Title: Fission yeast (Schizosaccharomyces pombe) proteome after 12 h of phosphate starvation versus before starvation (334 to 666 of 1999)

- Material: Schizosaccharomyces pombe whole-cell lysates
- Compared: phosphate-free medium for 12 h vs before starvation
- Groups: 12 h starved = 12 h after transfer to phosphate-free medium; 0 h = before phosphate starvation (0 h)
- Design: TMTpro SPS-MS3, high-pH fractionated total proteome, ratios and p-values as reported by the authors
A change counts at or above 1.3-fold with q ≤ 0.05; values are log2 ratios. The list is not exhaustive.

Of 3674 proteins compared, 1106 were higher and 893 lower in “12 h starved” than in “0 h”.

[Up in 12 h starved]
- mug35 Meiotically up-regulated gene 35 protein [O94435]: +1.8
- SPAC25G10.01 Uncharacterized RNA-binding protein C25G10.01 [Q10422]: +1.8
- SPBC428.10 Uncharacterized protein C428.10 [O94358]: +1.8
- sod2 Superoxide dismutase [Mn], mitochondrial [Q9UQX0]: +1.8
- SPBC19G7.18c Uncharacterized protein C19G7.18c [Q7Z995]: +1.8
- SPAC1039.06 D-serine dehydratase [Q9US35]: +1.8
- hsp3106 Glutathione-independent glyoxalase DJ-1 [Q10356]: +1.8
- pka1 cAMP-dependent protein kinase catalytic subunit [P40376]: +1.8
- vtc4 Vacuolar transporter chaperone complex subunit 4 [P78810]: +1.8
- SPAC6C3.08 Ankyrin repeat-containing protein C6C3.08 [Q10311]: +1.7
- por1 Non-selective voltage-gated ion channel [Q9P544]: +1.7
- vps8 Vacuolar protein sorting-associated protein 8 [O13756]: +1.7
- wtf14 Wtf element wtf14 [O74512]: +1.7
- ntp1 Cytosolic neutral trehalase [O42893]: +1.7
- SPBPB21E7.04c Probable catechol O-methyltransferase 2 [Q8NKC1]: +1.7
- atg18 Autophagy-related protein 18 [Q9HDZ7]: +1.7
- SPBC26H8.11c Uncharacterized protein C26H8.11c [O74793]: +1.7
- SPAC27D7.09c Uncharacterized but2-like protein C27D7.09c [O42663]: +1.7
- egt1 Ergothioneine biosynthesis protein 1 [O94632]: +1.7
- SPCC1235.01 Uncharacterized protein C1235.01 [O59779]: +1.7
- gst2 Glutathione S-transferase 2 [O59827]: +1.7
- bgl2 Glucan 1,3-beta-glucosidase [O13990]: +1.7
- ayr1 NADPH-dependent 1-acyldihydroxyacetone phosphate reductase [Q09851]: +1.7
- fhn1 Non-classical export protein 2 homolog [O74333]: +1.7
- MDH1 Malate dehydrogenase, mitochondrial [Q9Y7R8]: +1.6
- rib5 Riboflavin synthase [Q9Y7P0]: +1.6
- SPAC521.03 NADP-dependent 3-hydroxy acid dehydrogenase [Q9P7B4]: +1.6
- pol4 DNA polymerase type-X family protein pol4 [Q09693]: +1.6
- hsp104 Heat shock protein 104 [O94641]: +1.6
- pxa1 PXA domain protein 1 [O14200]: +1.6
- SPAC630.07c Uncharacterized protein C630.07c [Q9UUH5]: +1.6
- glo1 Lactoylglutathione lyase [Q09751]: +1.6
- atg3 Autophagy-related protein 3 [O43035]: +1.6
- pca1 Metacaspase-1 [O74477]: +1.6
- SPAC17G6.03 Uncharacterized protein C17G6.03 [O13781]: +1.6
- xrc4 Non-homologous end-joining factor xrc4 [Q92361]: +1.6
- SPAPB24D3.03 Putative agmatinase 3 [Q9C0Y9]: +1.6
- pof9 F-box protein pof9 [O74381]: +1.6
- SPCC1020.05 Uncharacterized protein C1020.05 [O59759]: +1.6
- SPAC15E1.02c UPF0591 membrane protein C15E1.02c [Q9UTI9]: +1.6
- maf1 Repressor of RNA polymerase III transcription maf1 [O14109]: +1.6
- SPCC1739.01 Uncharacterized protein C1739.01 [O74463]: +1.6
- SPCC63.14 Uncharacterized protein C63.14 [Q9Y7U0]: +1.6
- pmp20 Peroxisomal membrane associated protein 20 [O14313]: +1.6
- srk1 Serine/threonine-protein kinase srk1 [O94547]: +1.6
- SPAC688.03c Uncharacterized protein C688.03c [Q9P6M2]: +1.5
- git11 Guanine nucleotide-binding protein subunit gamma [O94309]: +1.5
- SPBP35G2.12 Uncharacterized Nudix hydrolase P35G2.12 [Q9P791]: +1.5
- vtc2 Vacuolar transporter chaperone complex subunit 2 [O13718]: +1.5
- cox12 Cytochrome c oxidase subunit 12, mitochondrial [O94581]: +1.5
- atg1 Serine/threonine-protein kinase atg1 [Q9Y7T4]: +1.5
- vps29 Vacuolar protein sorting-associated protein 29 [Q9UTI5]: +1.5
- sst4 Vacuolar protein sorting-associated protein 27 [O13821]: +1.5
- exg1 Glucan 1,3-beta-glucosidase 1 [Q9URU6]: +1.5
- sib1 Hydroxamate-type ferrichrome siderophore peptide synthetase [Q9P7T1]: +1.5
- SPAC23D3.17 Uncharacterized protein C23D3.17 [C6Y4A9]: +1.5
- SPBC12C2.04 Uncharacterized protein C12C2.04 [Q09745]: +1.5
- SPAC23D3.12 Putative inorganic phosphate transporter C23D3.12 [Q09852]: +1.5
- gst3 Glutathione S-transferase 3 [Q9P6M1]: +1.5
- SPAC16C9.01c Uncharacterized protein C16C9.01c [Q09839]: +1.5
- gpd1 Glycerol-3-phosphate dehydrogenase [NAD(+)] 1 [P21696]: +1.5
- SPBC1861.05 Pseudouridine-metabolizing bifunctional protein C1861.05 [Q9USY1]: +1.5
- nvj2 Nucleus-vacuole junction protein 2 [O94464]: +1.5
- sib2 L-ornithine N(5)-monooxygenase [Q9P7T0]: +1.5
- tps2 Trehalose-phosphatase [O14145]: +1.5
- ptc1 Protein phosphatase 2C homolog 1 [P40371]: +1.5
- ssd1 Succinate-semialdehyde dehydrogenase [NADP(+)] 1 [Q9US47]: +1.5
- kgd4 Alpha-ketoglutarate dehydrogenase subunit 4, mitochondrial [G2TRP3]: +1.5
- gto2 Glutathione S-transferase omega-like 2 [O94524]: +1.5
- chz1 Histone H2A.Z-specific chaperone chz1 [Q10239]: +1.4
- mei2 Meiosis protein mei2 [P08965]: +1.4
- SPBC19C7.04c Uncharacterized protein C19C7.04c [O60153]: +1.4
- SPAC1B3.20 Uncharacterized protein C1B3.20 [Q9Y7I1]: +1.4
- oma1 Mitochondrial metalloendopeptidase OMA1 [Q9P7G4]: +1.4
- scp1 Sterol regulatory element-binding protein cleavage-activating protein [O43043]: +1.4
- gti1 Gluconate transport inducer 1 [O14367]: +1.4
- ppk34 Serine/threonine-protein kinase ppk34 [Q9UU87]: +1.4
- spd1 S-phase delaying protein 1 [Q10585]: +1.4
- git1 Adenylate cyclase activation protein git1 [Q9P7K5]: +1.4
- kex1 Pheromone-processing carboxypeptidase kex1 [O60123]: +1.4
- SPCC622.15c Uncharacterized protein C622.15c [O94602]: +1.4
- msa1 Multicopy suppressor of sporulation protein msa1 [Q10277]: +1.4
- SPAC167.05 Uncharacterized protein C167.05 [P87132]: +1.4
- oxr1 Oxidation resistance protein 1 [O14284]: +1.4
- spd2 S-phase delaying protein 2 [G2TRL7]: +1.4
- SPAC2E11.15 Uncharacterized protein UNK4,15 [O14080]: +1.4
- cox19 Cytochrome c oxidase assembly protein cox19, mitochondrial [O14056]: +1.4
- mxr1 Probable peptide methionine sulfoxide reductase [Q09859]: +1.4
- pil1 Probable sphingolipid long chain base-responsive protein pil1 [O74960]: +1.4
- git5 Guanine nucleotide-binding protein subunit beta [Q10282]: +1.4
- jmj1 JmjC domain-containing protein 1 [O13977]: +1.4
- idh2 Isocitrate dehydrogenase [NAD] subunit 2, mitochondrial [Q9USP8]: +1.4
- SPAC57A10.08c Abhydrolase domain-containing protein C57A10.08c [P87056]: +1.4
- SPAC343.06c Phospholipid scramblase family protein C343.06c [Q9UT84]: +1.4
- kgd2 Probable dihydrolipoyllysine-residue succinyltransferase component of 2-oxoglutarate dehydrogenase complex, mitochondrial [O94681]: +1.4
- ape4 Aspartyl aminopeptidase 1 [O36014]: +1.4
- cox2 Cytochrome c oxidase subunit 2 [P21534]: +1.4
- xks1 Xylulose kinase [Q9C0U6]: +1.4
- SPBC1198.01 Zinc-type alcohol dehydrogenase-like protein C1198.01 [Q9P6I8]: +1.3
- atp14 ATP synthase subunit H, mitochondrial [O59673]: +1.3
- SPAC16A10.01 Uncharacterized protein C16A10.01 [P87293]: +1.3
- SPBC1271.14 Arginine biosynthesis bifunctional protein ArgJ, mitochondrial [O94346]: +1.3
- sst2 AMSH-like protease sst2 [Q9P371]: +1.3
- SPCC594.04c Uncharacterized protein C594.04c [O74507]: +1.3
- mic10 MICOS complex subunit mic10 [Q9HFF0]: +1.3
- SPCC663.18 SCOCO-like protein 1 [G2TRT5]: +1.3
- ndk1 Nucleoside diphosphate kinase [P49740]: +1.3
- SPAC1399.05c Uncharacterized transcriptional regulatory protein C1399.05c [Q9HE16]: +1.3
- idh1 Isocitrate dehydrogenase [NAD] subunit 1, mitochondrial [O13696]: +1.3
- SPAC607.08c Uncharacterized membrane protein C6F6.13c [Q9US10]: +1.3
- SPCC1919.12c Vacuolar membrane protease [O94479]: +1.3
- spt4 Transcription elongation factor spt4 [Q9P7K8]: +1.3
- fsv1 Syntaxin-like protein fsv1 [O14222]: +1.3
- SPAC23A1.17 SH3 domain-containing protein C23A1.17 [O42854]: +1.3
- SPBC8E4.04 Uncharacterized oxidoreductase C8E4.04 [O42888]: +1.3
- rsv2 Zinc finger protein rsv2 [Q9Y815]: +1.3
- SPBC947.15c Probable NADH-ubiquinone oxidoreductase C947.15c, mitochondrial [O43090]: +1.3
- atg15 Putative lipase atg15 [O13934]: +1.3
- bqt4 Bouquet formation protein 4 [O60158]: +1.3
- psd3 Phosphatidylserine decarboxylase proenzyme 3 [O14111]: +1.3
- psp3 Subtilase-type proteinase psp3 [Q9UTS0]: +1.3
- fnx1 Multidrug resistance protein fnx1 [Q09752]: +1.3
- fip1 Plasma membrane iron permease [Q09919]: +1.3
- fsc1 FAS1 domain-containing protein fsc1 [O94439]: +1.3
- vip1 Protein vip1 [P87216]: +1.3
- pik3 Phosphatidylinositol 3-kinase pik3 [P50520]: +1.3
- SPAC30D11.01c Uncharacterized family 31 glucosidase C30D11.01c [Q09901]: +1.3
- SPBC14F5.13c Alkaline phosphatase [O60109]: +1.3
- gep4 Probable phosphatidylglycerophosphatase, mitochondrial [Q9Y7U3]: +1.3
- pi027 Uncharacterized membrane protein P22H7.04 [Q9C0W3]: +1.2
- yme2 Mitochondrial escape protein 2 [O94689]: +1.2
- vps1302 Intermembrane lipid transfer protein vps1302 [O42926]: +1.2
- ppk18 Serine/threonine-protein kinase ppk18 [Q8TFG6]: +1.2
- cgs1 cAMP-dependent protein kinase regulatory subunit [P36600]: +1.2
- tps1 Alpha,alpha-trehalose-phosphate synthase [UDP-forming] [P40387]: +1.2
- atg6 Vacuolar protein sorting-associated protein atg6 [P87117]: +1.2
- SPAC17C9.06 SAM50-like protein SPAC17C9.06 [Q10478]: +1.2
- scs22 Vesicle-associated membrane protein-associated protein scs22 [Q10484]: +1.2
- gdh2 Probable NAD-specific glutamate dehydrogenase [Q9USN5]: +1.2
- ppk15 Serine/threonine-protein kinase ppk15 [Q9P6P3]: +1.2
- SPAC2E11.08 Putative dipeptidyl aminopeptidase C2E11.08 [O14073]: +1.2
- psu1 Probable secreted beta-glucosidase PSU1 [Q9UR09]: +1.2
- cox13 Cytochrome c oxidase subunit 13, mitochondrial [O74471]: +1.2
- sut1 General alpha-glucoside permease [O14091]: +1.2
- SPBPB2B2.01 Uncharacterized amino-acid permease PB2B2.01 [Q9HDV2]: +1.2
- SPAC29B12.13 Uncharacterized lyase C29B12.13 [O14034]: +1.2
- SPAC14C4.07 Uncharacterized membrane protein C14C4.07 [O13714]: +1.2
- SPCC63.13 Uncharacterized J domain-containing protein C63.13 [Q9Y7T9]: +1.2
- glo2 Probable hydroxyacylglutathione hydrolase glo2 [Q9UT36]: +1.2
- SPAC23A1.14c Uncharacterized trans-sulfuration enzyme C23A1.14c [O42851]: +1.2
- SPBC36B7.05c Putative E3 ubiquitin-protein ligase C36B7.05c [Q9HGN5]: +1.2
- SPAC20G4.05c Protein adenylyltransferase SelO, mitochondrial [O13890]: +1.2
- slt1 Protein slt1 [O13791]: +1.2
- SPAC2E11.10 Putative 2-hydroxyacid dehydrogenase UNK4.10 [O14075]: +1.2
- SPCC338.06c Heat shock protein homolog C338.06c [O74984]: +1.2
- uga1 4-aminobutyrate aminotransferase [O13837]: +1.2
- SPAC3A11.07 Probable NADH-ubiquinone oxidoreductase C3A11.07, mitochondrial [O14121]: +1.2
- scr1 DNA-binding protein scr1 [O14335]: +1.2
- kgd1 2-oxoglutarate dehydrogenase, mitochondrial [O74378]: +1.2
- atp3 ATP synthase subunit gamma, mitochondrial [O74754]: +1.2
- atg20 Autophagy-related protein 20 [Q9USM8]: +1.2
- cmb1 Cytosine-containing mismatch-binding protein 1 [Q10241]: +1.2
- SPBC25B2.10 Universal stress protein A family protein C25B2.10 [O74782]: +1.2
- SPCC962.01 Uncharacterized protein C962.01 [O14065]: +1.1
- SPCC622.11 LIMR family protein C622.11 [O94599]: +1.1
- SPBC1709.16c 4,5-DOPA dioxygenase extradiol-like protein [O74741]: +1.1

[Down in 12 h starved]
- rpl4302 Large ribosomal subunit protein eL43B [O94686]: -1.5
- rpl2501 Large ribosomal subunit protein uL23A [Q10330]: -1.5
- ght8 Probable high-affinity hexose transporter ght8, mitochondrial [Q9P3U7]: -1.5
- SPAC9.07c Uncharacterized GTP-binding protein C9.07c [Q9UT21]: -1.5
- bud23 18S rRNA (guanine-N(7))-methyltransferase bud23 [Q10162]: -1.5
- SPBC17D1.05 Uncharacterized protein C17D1.05 [Q10203]: -1.5
- rpp0 Large ribosomal subunit protein uL10 [O74864]: -1.5
- utp23 rRNA-processing protein utp23 [O74862]: -1.5
- SPAC227.17c Uncharacterized protein C227.17c [Q9UTC2]: -1.5
- rps7 Small ribosomal subunit protein eS7 [Q10101]: -1.5
- rps901 Small ribosomal subunit protein uS4A [Q09757]: -1.4
- SPBC1198.03c Uncharacterized protein C1198.03c [Q9P6I6]: -1.4
- SPBP4H10.14c Uncharacterized protein P4H10.14c [Q9P7D5]: -1.4
- lia1 Deoxyhypusine hydroxylase [Q9P6K9]: -1.4
- SPCC736.07c Uncharacterized protein C736.07c [O74953]: -1.4
- adi1 Acireductone dioxygenase [O94286]: -1.4
- SPCC613.02 Uncharacterized MFS-type transporter C613.02 [O74902]: -1.4
- SPCC364.06 Putative nucleosome assembly protein C364.06 [O59797]: -1.4
- sim4 Inner kinetochore subunit sim4 [O94494]: -1.4
- rpp103 Large ribosomal subunit protein P1C [Q9UU78]: -1.4
- rps20 Small ribosomal subunit protein uS10 [O74893]: -1.4
- mug64 Meiotically up-regulated gene 64 protein [Q10253]: -1.4
- rps002 Small ribosomal subunit protein uS2B [Q9P546]: -1.4
- rrp16 Ribosome biogenesis protein NOP53 [Q9UUI4]: -1.4
- met6 Homoserine O-acetyltransferase [O60062]: -1.4
- fkbp39 FK506-binding protein 39 kDa [O74191]: -1.4
- fap1 FKBP12-associated protein 1 homolog [O74853]: -1.4
- rpl35b Large ribosomal subunit protein eL33A [Q9USX4]: -1.4
- mis3 KRR1 small subunit processome component homolog [O74777]: -1.4
- rpl35 Large ribosomal subunit protein uL29 [O74904]: -1.4
- SPCC825.01 Uncharacterized ABC transporter ATP-binding protein C825.01 [Q9USH9]: -1.4
- SPBP8B7.15c Uncharacterized RING finger protein P8B7.15c [O94264]: -1.4
- rps2401 Small ribosomal subunit protein eS24A [O13784]: -1.4
- rpl1101 Large ribosomal subunit protein uL5A [P0CT77]: -1.4
- uds1 Up-regulated during septation protein 1 [Q9P6S3]: -1.4
- rps1202 Small ribosomal subunit protein eS12B [O74322]: -1.4
- SPBC3B8.06 Uncharacterized membrane protein C3B8.06 [O59714]: -1.4
- SPAC977.12 Probable L-asparaginase 2 [Q9UTS7]: -1.3
- nob1 20S-pre-rRNA D-site endonuclease nob1 [Q9UTK0]: -1.3
- rif1 Telomere length regulator protein rif1 [Q96UP3]: -1.3
- has1 ATP-dependent RNA helicase has1 [Q09916]: -1.3
- rpl42 Large ribosomal subunit protein eL42 [Q9UTI8]: -1.3
- los1 Exportin-T [O94258]: -1.3
- sen1 Helicase sen1 [Q92355]: -1.3
- mbf1 Multiprotein-bridging factor 1 [O94700]: -1.3
- trm12 tRNA wybutosine-synthesizing protein 2 [Q09832]: -1.3
- rpa1 DNA-directed RNA polymerase I subunit rpa1 [P15398]: -1.3
- sss1 Probable protein transport protein Sec61 subunit gamma [Q09827]: -1.3
- SPCC548.05c Uncharacterized RING finger protein C548.05c [Q9P3U8]: -1.3
- SPBC1711.05 LisH domain-containing protein C1711.05 [Q9P785]: -1.3
- apt1 Adenine phosphoribosyltransferase [O42842]: -1.3
- mrd1 Multiple RNA-binding domain-containing protein 1 [O13620]: -1.3
- rrp15 Ribosomal RNA-processing protein 15 [Q9UTD7]: -1.3
- SPAC13G7.12c Choline kinase [Q10276]: -1.3
- SPBC4F6.14 Uncharacterized RNA-binding protein C4F6.14 [O74400]: -1.3
- kri1 Protein kri1 [Q09799]: -1.3
- SPBC1683.03c Uncharacterized MFS-type transporter C1683.03c [Q9P6J7]: -1.3
- spb4 ATP-dependent rRNA helicase spb4 [O74764]: -1.3
- SPAC1B2.03c Putative fatty acid elongase 1 [Q9UTF7]: -1.2
- rrp3 ATP-dependent rRNA helicase rrp3 [Q9P6N8]: -1.2
- ppp1 Pescadillo homolog [O60164]: -1.2
- tif212 Probable eukaryotic translation initiation factor 2 subunit beta [P56329]: -1.2
- rpa2 Probable DNA-directed RNA polymerase I subunit RPA2 [Q9P7X8]: -1.2
- cbf5 H/ACA ribonucleoprotein complex subunit cbf5 [O14007]: -1.2
- ctk3 CTD kinase subunit gamma [Q9USJ8]: -1.2
- rnp24 RNA-binding protein rnp24 [Q09100]: -1.2
- SPBC13G1.09 Uncharacterized protein C13G1.09 [O60071]: -1.2
- ded1 ATP-dependent RNA helicase ded1 [O13370]: -1.2
- plo1 Serine/threonine-protein kinase plo1 [P50528]: -1.2
- SPAC4F8.04 Brix domain-containing protein C4F8.04 [O14180]: -1.2
- zfs1 Zinc finger protein zfs1 [P47979]: -1.2
- SPAC11D3.02c UPF0039 protein C11D3.02c [Q10081]: -1.2
- SPBC36.01c Uncharacterized transporter C36.01c [O59698]: -1.2
- egd2 Nascent polypeptide-associated complex subunit alpha [P87147]: -1.2
- brx1 Ribosome biogenesis protein brx1 [Q9HGL6]: -1.2
- ubp3 Probable ubiquitin carboxyl-terminal hydrolase 3 [O94269]: -1.2
- pof1 F-box/WD repeat-containing protein pof1 [P87053]: -1.2
- rrp5 rRNA biogenesis protein rrp5 [O74835]: -1.2
- rpp201 Large ribosomal subunit protein P2A [P08094]: -1.2
- rpo41 DNA-directed RNA polymerase, mitochondrial [O13993]: -1.2
- Tf2-7 Transposon Tf2-7 polyprotein [P0CT42]: -1.2
- dus2 tRNA-dihydrouridine(20) synthase [NAD(P)+] [O74731]: -1.2
- SPCC1223.14 Chorismate synthase [O74413]: -1.2
- SPCC550.15c Cytoplasmic 60S subunit biogenesis factor SPCC550.15c [O59811]: -1.2
- doa10 ERAD-associated E3 ubiquitin-protein ligase doa10 [O60103]: -1.2
- rlp24 Ribosome biogenesis protein rlp24 [Q10353]: -1.2
- cbf11 Transcription factor cbf11 [O74954]: -1.2
- SPAC27F1.06c Probable peptidyl-prolyl cis-trans isomerase C27F1.06c [Q10175]: -1.2
- mak16 Protein mak16 [Q9UTE6]: -1.1
- SPAC2C4.12c Putative tRNA 2'-phosphotransferase [O14045]: -1.1
- erg12 Mevalonate kinase [Q09780]: -1.1
- SPCC550.11 Probable importin c550.11 [O59809]: -1.1
- SPAC24H6.10c Putative phospho-2-dehydro-3-deoxyheptonate aldolase [Q09755]: -1.1
- rpl44 Large ribosomal subunit protein eL28 [O14069]: -1.1
- mak5 ATP-dependent RNA helicase mak5 [O74393]: -1.1
- rpc40 DNA-directed RNA polymerases I and III subunit RPAC1 [O94616]: -1.1
- tif5 Probable eukaryotic translation initiation factor 5 [Q09689]: -1.1
- sds21 Serine/threonine-protein phosphatase PP1-2 [P23880]: -1.1
- mrt4 Ribosome assembly factor mrt4 [Q9USZ6]: -1.1
- dbp7 ATP-dependent RNA helicase dbp7 [O60173]: -1.1
- SPBC29A10.10c Uncharacterized ATP-dependent helicase C29A10.10c [O94387]: -1.1
- dbp6 ATP-dependent RNA helicase dbp6 [Q76PD3]: -1.1
- fcf2 rRNA-processing protein fcf2 [O42877]: -1.1
- sgd1 Suppressor of glycerol defect protein 1 [O13971]: -1.1
- tef3 Elongation factor 3 [O94489]: -1.1
- nsa1 Ribosome biogenesis protein nsa1 [O94698]: -1.1
- SPAP7G5.06 Uncharacterized amino-acid permease P7G5.06 [Q9P768]: -1.1
- utp6 U3 small nucleolar RNA-associated protein 6 [O60188]: -1.1
- SPBC215.06c UPF0743 protein C215.06c [O94311]: -1.1
- zpr1 Zinc finger chaperone zpr1 [O13724]: -1.1
- SPBC1271.04c Probable deoxyhypusine synthase [O94337]: -1.1
- oac1 Mitochondrial oxaloacetate transport protein [Q9UTN1]: -1.1
- SPCC622.14 Uncharacterized protein C622.14 [O94601]: -1.1
- cue3 CUE domain-containing protein 3 [O74485]: -1.1
- trm732 tRNA (32-2'-O)-methyltransferase regulator trm732 [O60081]: -1.1
- ura3 Dihydroorotate dehydrogenase (quinone), mitochondrial [P32747]: -1.1
- sbp1 Ran-specific GTPase-activating protein 1 [Q09717]: -1.1
- SPCC16C4.02c Uncharacterized protein C16C4.02c [O74447]: -1.1
- SPAC926.08c Ribosome production factor 2 homolog [Q9UUG1]: -1.1
- SPBPB10D8.02c Uncharacterized sulfatase PB10D8.02c [Q9C0V7]: -1.1
- hom2 Aspartate-semialdehyde dehydrogenase [P78780]: -1.1
- rpa49 DNA-directed RNA polymerase I subunit rpa49 [O14086]: -1.1
- SPAC1B9.03c Brix domain-containing protein C1B9.03c [O14206]: -1.1
- ytm1 Ribosome biogenesis protein ytm1 [Q9URY0]: -1.1
- rpp203 Large ribosomal subunit protein P2C [O14317]: -1.1
- spn7 Septin homolog spn7 [O60165]: -1.1
- msy2 Mechanosensitive ion channel protein Msy2 [O14050]: -1.1
- byr3 Cellular nucleic acid-binding protein homolog [P36627]: -1.1
- cwf25 Pre-mRNA-splicing factor cwf25 [Q9Y805]: -1.1
- prh1 Probable ATP-dependent RNA helicase prh1 [Q03319]: -1.1
- rki1 Ribose-5-phosphate isomerase [Q9UTL3]: -1.1
- trm11 tRNA (guanine(10)-N(2))-methyltransferase [O94636]: -1.1
- rmt3 Ribosomal protein arginine N-methyltransferase rmt3 [O13648]: -1.1
- rpa12 DNA-directed RNA polymerase I subunit RPA12 [O94703]: -1.1
- dea2 Adenine deaminase [Q9P6I7]: -1.1
- dus3 tRNA-dihydrouridine(47) synthase [NAD(P)(+)] [Q9UTH9]: -1.1
- SPAC1527.03 Uncharacterized HTH La-type RNA-binding protein C1527.03 [Q9P6K0]: -1.0
- SPBC543.02c DnaJ homolog subfamily C member 7 homolog [Q9HGM9]: -1.0
- met14 Adenylyl-sulfate kinase [Q9P7G9]: -1.0
- sks2 Ribosome-associated molecular chaperone sks2 [Q10284]: -1.0
- ppr3 Mitochondrial 15S rRNA processing factor ppr3 [O42955]: -1.0
- mde1 Methylthioribulose-1-phosphate dehydratase [Q9HE08]: -1.0
- bud22 Protein bud22 [O36018]: -1.0
- SPBC16D10.01c Probable assembly chaperone of rpl4 [Q1MTN8]: -1.0
- rpb10 DNA-directed RNA polymerases I, II, and III subunit RPABC5 [O13877]: -1.0
- stm1 Vacuolar arginine/histidine antiporter stm1 [Q10482]: -1.0
- mri1 Methylthioribose-1-phosphate isomerase [O60185]: -1.0
- sce3 Probable RNA-binding protein sce3 [O14369]: -1.0
- tsr2 Pre-rRNA-processing protein tsr2 [Q9UUA9]: -1.0
- SPAC328.09 Probable mitochondrial 2-oxodicarboxylate carrier [Q9P3T7]: -1.0
- bfr2 Protein bfr2 [Q9US05]: -1.0
- rrp14n Ribosomal RNA-processing protein 14-N [O14279]: -1.0
- rrb1 Ribosome assembly protein rrb1 [Q9P783]: -1.0
- SPAC27E2.03c Obg-like ATPase 1 [O13998]: -1.0
- hgh1 Protein HGH1 homolog [Q10498]: -1.0
- ura1 Multifunctional protein ura1 [Q09794]: -1.0
- krs1 Lysine--tRNA ligase, cytoplasmic [Q9UUE6]: -1.0
- rpb5 DNA-directed RNA polymerases I, II, and III subunit RPABC1 [Q09191]: -1.0
- imp3 U3 small nucleolar ribonucleoprotein protein imp3 [O13835]: -1.0
- hdd1 5'-deoxynucleotidase hdd1 [P87242]: -1.0
- btf3 Nascent polypeptide-associated complex subunit beta [Q92371]: -1.0
- SPAC18B11.06 Uncharacterized protein C18B11.06 [Q09713]: -1.0
- gar2 Protein gar2 [P41891]: -1.0
- prs1 Putative proline--tRNA ligase C19C7.06 [O60155]: -1.0
- SPBC12C2.07c Spermidine synthase [Q09741]: -1.0
- SPCC965.12 Uncharacterized dipeptidase C965.12 [O59832]: -1.0
- lac1 Sphingosine N-acyltransferase lac1 [O59735]: -1.0